== Canis lupus Proline and arginine rich end leucine rich repeat protein (PRELP) [E2RL80] ==

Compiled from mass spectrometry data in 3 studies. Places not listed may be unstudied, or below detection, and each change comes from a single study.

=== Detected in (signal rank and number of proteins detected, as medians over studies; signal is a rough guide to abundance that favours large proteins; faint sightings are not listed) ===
- mammary tumor; no. 73 of 2000 (1 study)
- mammary gland stroma; no. 52 of 160 (1 study)
- cerebrospinal fluid; no. 570 of 1000 (1 study)

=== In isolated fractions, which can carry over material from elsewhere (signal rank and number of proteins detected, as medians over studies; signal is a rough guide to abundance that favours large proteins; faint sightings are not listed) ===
- cerebrospinal fluid, SEC fraction 5; no. 270 of 1200 (1 study)
- cerebrospinal fluid, SEC fraction 4; no. 310 of 1100 (1 study)

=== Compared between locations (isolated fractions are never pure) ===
- SEC fraction 3 (EV-enriched) vs intact CSF [pooled cerebrospinal fluid from dogs]: 3.4× higher (n=3)